**AAA-ATPase At3g28510 (At3g28510) in Arabidopsis thaliana**

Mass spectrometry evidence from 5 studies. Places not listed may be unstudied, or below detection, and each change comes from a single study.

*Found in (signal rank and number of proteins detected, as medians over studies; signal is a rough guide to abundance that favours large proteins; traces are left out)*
root  no. 3200 of 7800 (2 studies, 1900 to 4500)

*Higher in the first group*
leaves of mature rosette of Arabidopsis thaliana | ciaf1-1 mutant vs wild type Col-0 | 1.8-fold (n=2)
12-day-old Arabidopsis thaliana seedlings | snap33-1 mutant vs wild type | 5.6-fold (n=3)
Arabidopsis thaliana plants | nitrogen starvation vs control with nitrogen, in atg5 knockout | quantified only in atg5 N starvation (n=4)
Arabidopsis thaliana plants | nitrogen starvation vs control with nitrogen, in atg8 nine-gene mutant | quantified only in atg8 N starvation (n=4)